# Drosophila melanogaster RpL34a 60S ribosomal protein L34 [Q9VBH8]

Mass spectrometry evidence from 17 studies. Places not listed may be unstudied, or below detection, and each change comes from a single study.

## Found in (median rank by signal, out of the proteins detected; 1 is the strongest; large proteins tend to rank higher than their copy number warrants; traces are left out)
  prepupa: no. 250 of 6900 (1 study)
  larva: no. 310 of 5000 (1 study)
  head: no. 450 of 5100 (2 studies, 390 to 510)
  midgut: no. 540 of 1900 (2 studies, 460 to 620)
  male accessory gland: no. 720 of 1600 (1 study)
  embryo: no. 730 of 1600 (1 study)
  testis: no. 1900 of 5700 (1 study)
  flight muscle: no. 1300 of 2200 (1 study)

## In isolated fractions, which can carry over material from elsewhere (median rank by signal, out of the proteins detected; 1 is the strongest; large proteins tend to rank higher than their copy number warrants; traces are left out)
  embryo, nucleus: no. 7 of 3600 (1 study)
  L2-4 cells, cytoplasm: no. 44 of 3300 (1 study)
  L2-4 cells, final pellet: no. 49 of 3300 (1 study)
  L2-4 cells, membranes: no. 54 of 3900 (1 study)
  L2-4 cells, chromatin: no. 58 of 3400 (1 study)
  L2-4 cells, soluble nuclear extract: no. 92 of 3800 (1 study)
  Kc167 cells, nucleus: no. 1100 of 3600 (1 study)

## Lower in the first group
  P. entomophila infection (6 h) vs uninfected — dissected guts of adult male Drosophila melanogaster — 1.7x (n=5)
  P. entomophila infection (16 h) vs uninfected — dissected guts of adult male Drosophila melanogaster — 1.9x (n=5)
  P. entomophila infection (16 h) vs uninfected — dissected guts of adult female Drosophila melanogaster — 1.9x (n=5)

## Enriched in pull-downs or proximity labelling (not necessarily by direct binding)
  NTAP-Ph pull-down vs mock pull-down — anti-protein A pull-downs from cryo-milled Drosophila melanogaster embryos — 4.4x (n=3)
  Golgi Mgat2-TurboID vs cytosolic V5-TurboID labeling — NeutrAvidin pull-downs of biotinylated proteins from fat body of Drosophila melanogaster larvae 6 h after wing imaginal disc ablation — 2.1x (n=3)
  ER BirA*G3-ER vs cytosolic V5-TurboID labeling — NeutrAvidin pull-downs of biotinylated proteins from fat body of Drosophila melanogaster larvae 6 h after wing imaginal disc ablation — 2.8x (n=3)
  Golgi Mgat2-TurboID vs cytosolic V5-TurboID labeling — NeutrAvidin pull-downs of biotinylated proteins from fat body of Drosophila melanogaster larvae 0 h after wing imaginal disc ablation — 3.5x (n=3)
  ER BirA*G3-ER vs cytosolic V5-TurboID labeling — NeutrAvidin pull-downs of biotinylated proteins from fat body of Drosophila melanogaster larvae 0 h after wing imaginal disc ablation — 5.2x (n=3)
  SmD3::HA pull-down vs no-tag control — anti-HA pull-downs from wing imaginal discs of third-instar Drosophila melanogaster larvae — 31x (n=4)

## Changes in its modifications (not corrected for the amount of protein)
  K99 SUMOylation (diGly remnant on lysine) (Q9VBH8): 6xHis-SUMO-TR pull-down vs wild-type control pull-down — ovaries of adult Drosophila melanogaster, Ni-affinity purified and K-GG enriched — quantified only in His-SUMO (n=3)